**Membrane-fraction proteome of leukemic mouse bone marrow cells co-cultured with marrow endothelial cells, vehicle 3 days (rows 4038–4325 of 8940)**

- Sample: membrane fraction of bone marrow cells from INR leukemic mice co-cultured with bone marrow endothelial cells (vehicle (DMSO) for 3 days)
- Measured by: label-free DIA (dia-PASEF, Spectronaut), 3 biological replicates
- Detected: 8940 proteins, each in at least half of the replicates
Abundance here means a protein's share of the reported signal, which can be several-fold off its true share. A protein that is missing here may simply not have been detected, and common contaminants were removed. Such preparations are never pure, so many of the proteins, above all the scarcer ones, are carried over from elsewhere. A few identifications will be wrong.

rank	symbol	protein	abundance (ppm)	usual location
4038	Rnf170	E3 ubiquitin-protein ligase RNF170	28	endoplasmic reticulum
4039	Hdac6	Protein deacetylase HDAC6	28	cytoplasm and cytoskeleton
4040	Lipe	Hormone-sensitive lipase	28	cell membrane and membrane
4041	Kiaa0319l	Dyslexia-associated protein KIAA0319-like protein	28	cytoplasmic granule membrane and Golgi
4042	Tmem209	Transmembrane protein 209	28	membrane and nucleus
4043	Spata13	Spermatogenesis-associated protein 13	28	cytoplasm and cell projection
4044	Zdhhc4	Palmitoyltransferase ZDHHC4	28	endoplasmic reticulum and Golgi
4045	Polr2g	DNA-directed RNA polymerase II subunit RPB7	28	nucleus
4046	Lsm8	U6 snRNA-associated Sm-like protein LSm8	28	nucleus
4047	Pigc	Phosphatidylinositol N-acetylglucosaminyltransferase subunit C	28	endoplasmic reticulum
4048	Dennd1a	DENN domain-containing protein 1A	28	cytoplasmic vesicle and clathrin-coated vesicle membrane
4049	Tfb2m	Dimethyladenosine transferase 2, mitochondrial	28	mitochondrion
4050	Pip4k2c	Phosphatidylinositol 5-phosphate 4-kinase type-2 gamma	28	endoplasmic reticulum and cytoplasm
4051	Tfip11	Tuftelin-interacting protein 11	28	cytoplasm and nucleus
4052	Rbm27	RNA-binding protein 27	28	cytoplasm and nucleus
4053	Ppp2r5e	Serine/threonine-protein phosphatase 2A 56 kDa regulatory subunit epsilon isoform	28	cytoplasm
4054	Ppil2	RING-type E3 ubiquitin-protein ligase PPIL2	28	nucleus
4055	Lipt1	Lipoyl amidotransferase LIPT1, mitochondrial	28	mitochondrion
4056	Wdr11	WD repeat-containing protein 11	28	cytoplasm and cytoskeleton
4057	Mettl15	12S rRNA N(4)-cytidine methyltransferase METTL15	28	mitochondrion
4058	Rnaseh2b	Ribonuclease H2 subunit B	28	nucleus
4059	Tmem9b	Transmembrane protein 9B	28	lysosome and early endosome membrane
4060	Herc2	E3 ubiquitin-protein ligase HERC2	28	cytoplasm and cytoskeleton
4061	Iscu	Iron-sulfur cluster assembly enzyme ISCU	28	mitochondrion
4062	Tbc1d10b	TBC1 domain family member 10B	28	cytoplasm
4063	Pelo	Protein pelota homolog	28	cytoplasm
4064	Lias	Lipoyl synthase, mitochondrial	28	mitochondrion
4065	Wfs1	Wolframin	28	endoplasmic reticulum and cytoplasmic vesicle
4066	Cherp	Calcium homeostasis endoplasmic reticulum protein	28	cytoplasm and perinuclear region
4067	Plekhf2	Pleckstrin homology domain-containing family F member 2	28	early endosome membrane and endoplasmic reticulum
4068	Cul7	Cullin-7	28	cytoplasm and cytoskeleton
4069	Fahd1	Oxaloacetate tautomerase FAHD1, mitochondrial	28	mitochondrion and cytoplasm
4070	Ccnl2	Cyclin-L2	28	nucleus and nucleoplasm
4071	Las1l	Ribosomal biogenesis protein LAS1L	28	nucleus and nucleolus
4072	Dhdh	Trans-1,2-dihydrobenzene-1,2-diol dehydrogenase	28	
4073	Nt5c3b	7-methylguanosine phosphate-specific 5'-nucleotidase	28	cytoplasm
4074	Taf1c	TATA box-binding protein-associated factor RNA polymerase I subunit C	28	nucleus and nucleolus
4075	Pik3c2a	Phosphatidylinositol 4-phosphate 3-kinase C2 domain-containing subunit alpha	28	cell membrane and cytoplasmic vesicle
4076	Top2b	DNA topoisomerase 2-beta	28	nucleus and nucleolus
4077	Tubg1	Tubulin gamma-1 chain	28	cytoplasm and cytoskeleton
4078	Ttc7b	Tetratricopeptide repeat protein 7B	28	cytoplasm and cytosol
4079	Fgfr1op2	FGFR1 oncogene partner 2 homolog	28	cytoplasm
4080	Pi16	Peptidase inhibitor 16	28	secreted
4081	Ubl3	Ubiquitin-like protein 3	28	cell membrane
4082	Ap1s3	AP-1 complex subunit sigma-3	28	Golgi and cytoplasmic vesicle membrane
4083	Aldh1l2	Mitochondrial 10-formyltetrahydrofolate dehydrogenase	28	mitochondrion
4084	Dctn6	Dynactin subunit 6	28	cytoplasm and cytoskeleton
4085	Tom1l2	TOM1-like protein 2	28	
4086	Mtmr6	Phosphatidylinositol-3,5-bisphosphate 3-phosphatase MTMR6	28	cytoplasm and endoplasmic reticulum
4087	Rabl3	Rab-like protein 3	28	
4088	Tbl1x	F-box-like/WD repeat-containing protein TBL1X	28	nucleus
4089	Rcn2	Reticulocalbin-2	28	endoplasmic reticulum
4090	Kntc1	Kinetochore-associated protein 1	28	cytoplasm and nucleus
4091	Med24	Mediator of RNA polymerase II transcription subunit 24	28	nucleus
4092	Nbn	Nibrin	28	nucleus and chromosome
4093	Mtrf1l	Peptide chain release factor 1-like, mitochondrial	27	mitochondrion
4094	Prp4k	Serine/threonine-protein kinase PRP4 homolog	27	nucleus and chromosome
4095	Heatr5a	HEAT repeat-containing protein 5A	27	
4096	Enoph1	Enolase-phosphatase E1	27	cytoplasm and nucleus
4097	Gdap2	Ganglioside-induced differentiation-associated protein 2	27	
4098	Hid1	Protein HID1	27	cytoplasm and Golgi
4099	B3glct	Beta-1,3-glucosyltransferase	27	endoplasmic reticulum
4100	Ndufaf6	NADH dehydrogenase (ubiquinone) complex I, assembly factor 6	27	mitochondrion
4101	Reep3	Receptor expression-enhancing protein 3	27	endoplasmic reticulum
4102	Yeats4	YEATS domain-containing protein 4	27	nucleus
4103	Nsd3	Histone-lysine N-methyltransferase NSD3	27	nucleus and chromosome
4104	Rcn1	Reticulocalbin-1	27	endoplasmic reticulum
4105	Chaf1a	Chromatin assembly factor 1 subunit A	27	nucleus
4106	Maco1	Macoilin	27	rough endoplasmic reticulum membrane and nucleus
4107	Smg7	Nonsense-mediated mRNA decay factor SMG7	27	cytoplasm and nucleus
4108	Lasp1	LIM and SH3 domain protein 1	27	cytoplasm and cell cortex
4109	Atrnl1	Attractin-like protein 1	27	cell membrane
4110	Bet1	BET1 homolog	27	endoplasmic reticulum and Golgi
4111	Vcpip1	Deubiquitinating protein VCPIP1	27	nucleus and cytoplasm
4112	Prkag1	5'-AMP-activated protein kinase subunit gamma-1	27	
4113	Tmem242	Transmembrane protein 242	27	mitochondrion
4114	C2cd2	C2 domain-containing protein 2	27	membrane
4115	Eif2ak2	Interferon-induced, double-stranded RNA-activated protein kinase	27	cytoplasm and nucleus
4116	Ube2j2	Ubiquitin-conjugating enzyme E2 J2	27	endoplasmic reticulum
4117	Myct1	Myc target protein 1	27	nucleus
4118	Rad23a	UV excision repair protein RAD23 homolog A	27	nucleus
4119	Mblac2	Acyl-coenzyme A thioesterase MBLAC2	27	endoplasmic reticulum and cell membrane
4120	Asap1	Arf-GAP with SH3 domain, ANK repeat and PH domain-containing protein 1	27	cytoplasm and membrane
4121	Psen2	Presenilin-2	27	endoplasmic reticulum and Golgi
4122	Ctdp1	RNA polymerase II subunit A C-terminal domain phosphatase	27	nucleus and cytoplasm
4123	Ubtd1	Ubiquitin domain-containing protein 1	27	
4124	Endou	Uridylate-specific endoribonuclease	27	secreted
4125	Cttn	Src substrate cortactin	27	cytoplasm and cytoskeleton
4126	Haus4	HAUS augmin-like complex subunit 4	27	cytoplasm and cytoskeleton
4127	Mta1	Metastasis-associated protein MTA1	27	nucleus and cytoplasm
4128	Alg14	UDP-N-acetylglucosamine transferase subunit ALG14	27	endoplasmic reticulum
4129	Uevld	Ubiquitin-conjugating enzyme E2 variant 3	27	
4130	Slc35c1	GDP-fucose transporter 1	27	Golgi
4131	Ifitm2	Interferon-induced transmembrane protein 2	27	cell membrane and lysosome
4132	Pogz	Pogo transposable element with ZNF domain	27	nucleus and chromosome
4133	Eif2ak3	Eukaryotic translation initiation factor 2-alpha kinase 3	27	endoplasmic reticulum
4134	Arfgap3	ADP-ribosylation factor GTPase-activating protein 3	27	cytoplasm and Golgi
4135	Fhod1	FH1/FH2 domain-containing protein 1	27	cytoplasm and cytosol
4136	Fstl1	Follistatin-related protein 1	27	secreted
4137	Slco3a1	Solute carrier organic anion transporter family member 3A1	27	basolateral cell membrane and apical cell membrane
4138	Mefv	Pyrin	27	cytoplasm and cytoskeleton
4139	Ecm1	Extracellular matrix protein 1	27	secreted and extracellular space
4140	Gys1	Glycogen [starch] synthase, muscle	27	
4141	Ldaf1	Lipid droplet assembly factor 1	27	endoplasmic reticulum and lipid droplet
4142	Srgap2	SLIT-ROBO Rho GTPase-activating protein 2	27	cell membrane and cell projection
4143	Sgk3	Serine/threonine-protein kinase Sgk3	27	cytoplasmic vesicle and early endosome
4144	Ints1	Integrator complex subunit 1	27	nucleus
4145	Dync2h1	Cytoplasmic dynein 2 heavy chain 1	27	cytoplasm and cytoskeleton
4146	Commd6	COMM domain-containing protein 6	27	nucleus and cytoplasm
4147	Tut4	Terminal uridylyltransferase 4	27	nucleus and cytoplasm
4148	Ppp1r12c	Protein phosphatase 1 regulatory subunit 12C	27	cytoplasm and cytoskeleton
4149	Med20	Mediator of RNA polymerase II transcription subunit 20	27	nucleus
4150	Parg	Poly(ADP-ribose) glycohydrolase	27	nucleus
4151	Usf2	Upstream stimulatory factor 2	27	nucleus
4152	Pigq	Phosphatidylinositol N-acetylglucosaminyltransferase subunit Q	27	membrane
4153	Smap1	Stromal membrane-associated protein 1	27	cell membrane
4154	Gtpbp1	GTP-binding protein 1	27	cytoplasm
4155	Dcun1d1	DCN1-like protein 1	27	nucleus and cytoplasm
4156	Lyrm4	LYR motif-containing protein 4	27	mitochondrion and nucleus
4157	Dnph1	5-hydroxymethyl-dUMP N-hydrolase	27	cytoplasm and nucleus
4158	Mrpl55	Large ribosomal subunit protein mL55	27	mitochondrion
4159	Lsm7	U6 snRNA-associated Sm-like protein LSm7	27	nucleus
4160	Sap18	Histone deacetylase complex subunit SAP18	27	nucleus and cytoplasm
4161	Wac	WW domain-containing adapter protein with coiled-coil	27	nucleus
4162	Timm17a	Mitochondrial import inner membrane translocase subunit Tim17-A	27	mitochondrion
4163	Chaf1b	Chromatin assembly factor 1 subunit B	27	nucleus and cytoplasm
4164	Mgrn1	E3 ubiquitin-protein ligase MGRN1	27	early endosome and cytoplasm
4165	Ddx56	Probable ATP-dependent RNA helicase DDX56	27	nucleus and nucleolus
4166	Fut7	Alpha-(1,3)-fucosyltransferase 7	26	Golgi
4167	Rbm46	Probable RNA-binding protein 46	26	cytoplasm
4168	Glce	D-glucuronyl C5-epimerase	26	Golgi
4169	Synrg	Synergin gamma	26	cytoplasm and cytosol
4170	Inppl1	Phosphatidylinositol 3,4,5-trisphosphate 5-phosphatase 2	26	cytoplasm and cytosol
4171	Manea	Glycoprotein endo-alpha-1,2-mannosidase	26	Golgi
4172	Mospd3	Motile sperm domain-containing protein 3	26	membrane
4173	Tubgcp3	Gamma-tubulin complex component 3	26	cytoplasm and cytoskeleton
4174	Xpr1	Solute carrier family 53 member 1	26	cell membrane
4175	Rrp9	U3 small nucleolar RNA-interacting protein 2	26	nucleus and nucleolus
4176	Bag5	BAG family molecular chaperone regulator 5	26	
4177	Nek9	Serine/threonine-protein kinase Nek9	26	cytoplasm and nucleus
4178	Slc27a1	Long-chain fatty acid transport protein 1	26	cell membrane and mitochondrion
4179	Nipbl	Nipped-B-like protein	26	nucleus and chromosome
4180	Tra2a	Transformer-2 protein homolog alpha	26	nucleus
4181	Pdcl3	Phosducin-like protein 3	26	cytoplasm and perinuclear region
4182	Sc5d	Lathosterol oxidase	26	endoplasmic reticulum
4183	Slc66a2	Solute carrier family 66 member 2	26	membrane
4184	Il10rb	Interleukin-10 receptor subunit beta	26	membrane
4185	Ttc1	Tetratricopeptide repeat protein 1	26	
4186	Nudt8	Mitochondrial coenzyme A diphosphatase NUDT8	26	mitochondrion
4187	Borcs5	BLOC-1-related complex subunit 5	26	lysosome
4188	Rgs10	Regulator of G-protein signaling 10	26	cytoplasm and cytosol
4189	Shc1	SHC-transforming protein 1	26	cytoplasm and cell junction
4190	Guk1	Guanylate kinase	26	photoreceptor inner segment and cytoplasm
4191	Cbr1	Carbonyl reductase [NADPH] 1	26	cytoplasm
4192	Mios	GATOR2 complex protein MIOS	26	lysosome
4193	Tdg	G/T mismatch-specific thymine DNA glycosylase	26	nucleus
4194	Rab2b	Ras-related protein Rab-2B	26	cell membrane and endoplasmic reticulum
4195	Rad21	Double-strand-break repair protein rad21 homolog	26	nucleus and chromosome
4196	Abcd2	ATP-binding cassette sub-family D member 2	26	peroxisome
4197	Luzp1	Leucine zipper protein 1	26	cytoplasm and cytoskeleton
4198	Senp7	Sentrin-specific protease 7	26	cytoplasm
4199	Polrmt	DNA-directed RNA polymerase, mitochondrial	26	mitochondrion
4200	Prxl2b	Prostamide/prostaglandin F synthase	26	cytoplasm and cytosol
4201	Sema3c	Semaphorin-3C	26	secreted
4202	Snx4	Sorting nexin-4	26	early endosome and early endosome membrane
4203	Apaf1	Apoptotic protease-activating factor 1	26	cytoplasm
4204	Nhlrc2	NHL repeat-containing protein 2	26	cytoplasm and cytosol
4205	Sec61a2	Protein transport protein Sec61 subunit alpha isoform 2	26	endoplasmic reticulum
4206	Bccip	BRCA2 and CDKN1A-interacting protein	26	nucleus and cytoplasm
4207	Med14	Mediator of RNA polymerase II transcription subunit 14	26	nucleus
4208	H2ac21	Histone H2A type 2-B	26	nucleus and chromosome
4209	Coq9	Ubiquinone biosynthesis protein COQ9, mitochondrial	26	mitochondrion
4210	Utp14a	U3 small nucleolar RNA-associated protein 14 homolog A	26	nucleus and nucleolus
4211	Wdr76	WD repeat-containing protein 76	26	
4212	Tmem70	Transmembrane protein 70, mitochondrial	26	mitochondrion
4213	Agfg2	Arf-GAP domain and FG repeat-containing protein 2	26	
4214	Sema4a	Semaphorin-4A	26	cell membrane
4215	Mon1a	Vacuolar fusion protein MON1 homolog A	26	
4216	Retsat	All-trans-retinol 13,14-reductase	26	endoplasmic reticulum
4217	Ampd3	AMP deaminase 3	26	
4218	Cox7a1	Cytochrome c oxidase subunit 7A1, mitochondrial	26	mitochondrion
4219	Snf8	Vacuolar-sorting protein SNF8	26	cytoplasm and endosome membrane
4220	Zdhhc5	Palmitoyltransferase ZDHHC5	26	cell membrane
4221	Pars2	Probable proline--tRNA ligase, mitochondrial	26	mitochondrion
4222	Fech	Ferrochelatase, mitochondrial	26	mitochondrion
4223	Slc9a8	Sodium/hydrogen exchanger 8	26	Golgi and endosome
4224	Cntrl	Centriolin	26	cytoplasm and cytoskeleton
4225	Ints14	Integrator complex subunit 14	26	nucleus
4226	Cd74	H-2 class II histocompatibility antigen gamma chain	26	late endosome and lysosome
4227	Ubfd1	Ubiquitin domain-containing protein UBFD1	26	
4228	Prkdc	DNA-dependent protein kinase catalytic subunit	26	nucleus and nucleolus
4229	Tlcd2	TLC domain-containing protein 2	26	cell membrane
4230	Pdss2	All trans-polyprenyl-diphosphate synthase PDSS2	26	mitochondrion
4231	Gcnt1	Beta-1,3-galactosyl-O-glycosyl-glycoprotein beta-1,6-N-acetylglucosaminyltransferase	26	Golgi
4232	Eif2b2	Translation initiation factor eIF2B subunit beta	26	cytoplasm and cytosol
4233	Appl2	DCC-interacting protein 13-beta	26	early endosome membrane and nucleus
4234	Nbeal2	Neurobeachin-like protein 2	26	endoplasmic reticulum
4235	Fdx1	Adrenodoxin, mitochondrial	26	mitochondrion
4236	Psme4	Proteasome activator complex subunit 4	26	cytoplasm and cytosol
4237	Il17ra	Interleukin-17 receptor A	26	cell membrane
4238	Ilkap	Integrin-linked kinase-associated serine/threonine phosphatase 2C	26	cytoplasm
4239	Gbp7	Guanylate-binding protein 7	25	cytoplasmic vesicle membrane
4240	Map7d1	MAP7 domain-containing protein 1	25	cytoplasm and cytoskeleton
4241	Notch2	Neurogenic locus notch homolog protein 2	25	cell membrane and nucleus
4242	Plpp1	Phospholipid phosphatase 1	25	cell membrane and apical cell membrane
4243	Apip	Methylthioribulose-1-phosphate dehydratase	25	cytoplasm
4244	Zdhhc3	Palmitoyltransferase ZDHHC3	25	Golgi
4245	Abhd15	Protein ABHD15	25	secreted
4246	Ube2r2	Ubiquitin-conjugating enzyme E2 R2	25	
4247	C1galt1c1	C1GALT1-specific chaperone 1	25	membrane
4248	Gcsh	Glycine cleavage system H protein, mitochondrial	25	mitochondrion
4249	Ccdc86	Coiled-coil domain-containing protein 86	25	nucleus and chromosome
4250	Hspa4l	Heat shock 70 kDa protein 4L	25	cytoplasm and nucleus
4251	Taok2	Serine/threonine-protein kinase TAO2	25	cytoplasmic vesicle membrane and cytoplasm
4252	Kif15	Kinesin-like protein KIF15	25	cytoplasm and cytoskeleton
4253	Stx3	Syntaxin-3	25	membrane and photoreceptor inner segment
4254	Hdgfl2	Hepatoma-derived growth factor-related protein 2	25	cytoplasm and nucleus
4255	Vps33b	Vacuolar protein sorting-associated protein 33B	25	late endosome membrane and lysosome
4256	Slc25a19	Mitochondrial thiamine pyrophosphate carrier	25	mitochondrion
4257	Ube2d1	Ubiquitin-conjugating enzyme E2 D1	25	cytoplasm
4258	Haus5	HAUS augmin-like complex subunit 5	25	cytoplasm and cytoskeleton
4259	Plaat3	Phospholipase A and acyltransferase 3	25	cell membrane and cytoplasm
4260	Tubgcp2	Gamma-tubulin complex component 2	25	cytoplasm and cytoskeleton
4261	Crnkl1	Crooked neck-like protein 1	25	nucleus
4262	Cog4	Conserved oligomeric Golgi complex subunit 4	25	cytoplasm and cytosol
4263	Egfl7	Epidermal growth factor-like protein 7	25	secreted and extracellular space
4264	Fam234b	Protein FAM234B	25	membrane and Golgi
4265	Ddx28	Probable ATP-dependent RNA helicase DDX28	25	nucleus and mitochondrion
4266	Synj1	Synaptojanin-1	25	cytoplasm and perinuclear region
4267	Crk	Adapter molecule crk	25	cytoplasm and cell membrane
4268	Kdelr1	ER lumen protein-retaining receptor 1	25	Golgi and cytoplasmic vesicle
4269	Rassf1	Ras association domain-containing protein 1	25	cytoplasm and cytoskeleton
4270	Nfix	Nuclear factor 1 X-type	25	nucleus
4271	Tmbim4	Protein lifeguard 4	25	Golgi
4272	Ccpg1	Cell cycle progression protein 1	25	cytoplasmic granule membrane
4273	Slc9a1	Sodium/hydrogen exchanger 1	25	cell membrane and basolateral cell membrane
4274	Aifm2	Ferroptosis suppressor protein 1	25	lipid droplet and cell membrane
4275	Arsk	Arylsulfatase K	25	secreted and lysosome
4276	C3	Complement C3	25	secreted and cell surface
4277	Tf	Serotransferrin	25	secreted
4278	Stx11	Syntaxin-11	25	membrane and Golgi
4279	Pam	Peptidyl-glycine alpha-amidating monooxygenase	25	cytoplasmic vesicle and secretory vesicle membrane
4280	Mdp1	Magnesium-dependent phosphatase 1	25	
4281	Nrp1	Neuropilin-1	25	mitochondrion and cell membrane
4282	Tmbim1	Protein lifeguard 3	25	membrane and lysosome
4283	Gripap1	GRIP1-associated protein 1	25	early endosome membrane and recycling endosome membrane
4284	Rasgrp2	RAS guanyl-releasing protein 2	25	cytoplasm and cytosol
4285	Bag3	BAG family molecular chaperone regulator 3	25	nucleus and cytoplasm
4286	Edc3	Enhancer of mRNA-decapping protein 3	25	cytoplasm and p-body
4287	Irf9	Interferon regulatory factor 9	25	nucleus
4288	Adgrg3	Adhesion G protein-coupled receptor G3	25	cell membrane
4289	Atg2b	Autophagy-related protein 2 homolog B	25	preautophagosomal structure membrane and lipid droplet
4290	Lrmda	Leucine-rich melanocyte differentiation-associated protein	25	
4291	Armh3	Armadillo-like helical domain-containing protein 3	25	Golgi and cytoplasm
4292	Cyth4	Cytohesin-4	25	cell membrane
4293	Aasdhppt	L-aminoadipate-semialdehyde dehydrogenase-phosphopantetheinyl transferase	25	cytoplasm and cytosol
4294	Eepd1	Endonuclease/exonuclease/phosphatase family domain-containing protein 1	25	
4295	Atg3	Ubiquitin-like-conjugating enzyme ATG3	25	cytoplasm
4296	Cbx5	Chromobox protein homolog 5	25	nucleus and chromosome
4297	Dip2b	Disco-interacting protein 2 homolog B	25	cell projection and dendrite
4298	Afg2a	ATPase family gene 2 protein homolog A	25	cytoplasm and mitochondrion
4299	Igfbp4	Insulin-like growth factor-binding protein 4	25	secreted
4300	Rab11fip1	Rab11 family-interacting protein 1	25	recycling endosome and cytoplasmic vesicle
4301	Ctla2a	Protein CTLA-2-alpha	25	secreted
4302	Usp25	Ubiquitin carboxyl-terminal hydrolase 25	25	cytoplasm and nucleus
4303	Polr1d	DNA-directed RNA polymerases I and III subunit RPAC2	25	nucleus and nucleolus
4304	Kdm4c	Lysine-specific demethylase 4C	25	nucleus
4305	Plpp3	Phospholipid phosphatase 3	24	cell membrane and basolateral cell membrane
4306	Pkn2	Serine/threonine-protein kinase N2	24	cytoplasm and nucleus
4307	Nelfe	Negative elongation factor E	24	nucleus and chromosome
4308	Rreb1	Ras-responsive element-binding protein 1	24	nucleus
4309	Cd2ap	CD2-associated protein	24	cytoplasm and cytoskeleton
4310	Naa16	N-alpha-acetyltransferase 16, NatA auxiliary subunit	24	
4311	Gatd1	Glutamine amidotransferase-like class 1 domain-containing protein 1	24	secreted and early endosome
4312	Rps23	Small ribosomal subunit protein uS12	24	cytoplasm and cytosol
4313	Smarcd1	SWI/SNF-related matrix-associated actin-dependent regulator of chromatin subfamily D member 1	24	nucleus
4314	Ppm1a	Protein phosphatase 1A	24	nucleus and cytoplasm
4315	Zc3h4	Zinc finger CCCH domain-containing protein 4	24	chromosome
4316	Cwc27	Spliceosome-associated protein CWC27 homolog	24	nucleus
4317	Jak3	Tyrosine-protein kinase JAK3	24	endomembrane system and cytoplasm
4318	Nutf2	Nuclear transport factor 2	24	cytoplasm and cytosol
4319	Cd69	Early activation antigen CD69	24	cell membrane
4320	St7l	Suppressor of tumorigenicity 7 protein-like	24	membrane
4321	Elp4	Elongator complex protein 4	24	cytoplasm and nucleus
4322	Heatr5b	HEAT repeat-containing protein 5B	24	cytoplasm and perinuclear region
4323	Pdxp	Chronophin	24	cytoplasm and cytosol
4324	Endog	Endonuclease G, mitochondrial	24	mitochondrion
4325	Ptk7	Inactive tyrosine-protein kinase 7	24	membrane and cell junction